Polar metabolites and lipids in plasma of unstressed male Sprague-Dawley rats (HILIC, negative ion mode)

Heparinised plasma was taken from healthy male Sprague-Dawley rats that served as unstressed controls in a chronic stress study and received saline by stomach tube for a week. Metabolites were extracted with methanol/acetonitrile and measured by targeted HILIC tandem mass spectrometry in negative ion mode, which suits acids, sugar phosphates, bile acids and anionic lipids.

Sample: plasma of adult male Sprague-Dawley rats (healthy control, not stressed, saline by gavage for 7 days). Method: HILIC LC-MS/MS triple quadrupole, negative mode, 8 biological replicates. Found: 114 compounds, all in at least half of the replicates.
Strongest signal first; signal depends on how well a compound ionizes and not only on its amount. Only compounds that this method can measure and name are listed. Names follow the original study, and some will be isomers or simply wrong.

Creatinine; Lactic acid; Proline; Indoxyl sulfate; Arachidonic acid; Docosahexaenoic acid; PE O-18:0_20:4; Malic acid; Uric acid; Hippuric acid; Glycerol; Dimethylarginine; Pantothenic acid; Allantoin; Taurine; 4-Pyridoxic acid; 4-Aminobenzoic acid; Glucose; PI 36:4; Threonine.
Oxaloacetic acid; Citrulline; Arginine; PE O-18:0_22:6; Hydroxyproline; 2,3-Dihydroxybenzoic acid; myo-Inositol; Kynurenic acid; Suberic acid; PI 38:5; Uracil; PA 18:1_18:1; Benzoic acid; PA 16:0_16:0; Orotic acid; Glycocholic acid; Deoxycholic acid; Chenodeoxycholic acid; Succinic acid; PI 36:1.
Methylsuccinic acid; PI 40:5; Quinolinic acid; Azelaic acid; SM 18:1;O2/16:1;O; Hydroxyisocaproic acid; N-Acetylaspartic acid; SM 18:1;O2/18:2;O; Glycerol 3-phosphate; 20-HETE; PE O-16:0_20:4; CL 18:2_18:2_18:1_18:1; cis-Aconitic acid; Pseudouridine; Aspartic acid; Inosine; Taurodeoxycholic acid; Adipic acid; Homovanillic acid; 1-Pyrroline-5-carboxylic acid.
gamma-Glutamylalanine; Uridine; Nicotinic acid; SM 18:1;O2/16:2;O; PE 36:2; PGF2alpha; Linoleic acid; 12-HETE; Allantoic acid; EPA; Pyroglutamic acid; Fructose 6-phosphate; 5-HETE; Ascorbic acid; SM 18:1;O2/20:2;O; SM 18:1;O2/18:1;O; CL 18:2_18:2_16:1_16:1; Citric acid; SM 18:1;O2/20:1;O; SM 18:1;O2/22:1.
SM 18:1;O2/16:0; PI 16:0_16:0; SM 18:1;O2/20:0; Cystine; Xanthosine; Cortisone; PA 16:0_16:1; SM 18:1;O2/18:0;O; SM 18:1;O2/18:1; PE 36:4; Isovalerylglycine; PE O-16:0_22:6; PS 18:0_18:1; Glyceraldehyde 3-phosphate; Hypoxanthine; CoA; SM 18:1;O2/18:0; Phenylacetylglutamine; Oleic acid; NAD+.
CL 18:2_18:2_18:2_18:1; SM 18:1;O2/20:0;O; SM 18:1;O2/16:1; Pyrophosphate; PE 20:4_18:1; 14,15-EET; S-Adenosylhomocysteine; PE 34:2; Anandamide; 2,3-Bisphosphoglyceric acid; Guanosine; PA 16:1_18:1; NADP+; Glutathione.

Indoxyl sulfate and hippuric acid are host–gut microbe co-metabolites that normally circulate in rat plasma. Signal in a targeted assay depends on ionisation efficiency as well as concentration, so ranks across different compounds are only a rough guide to abundance.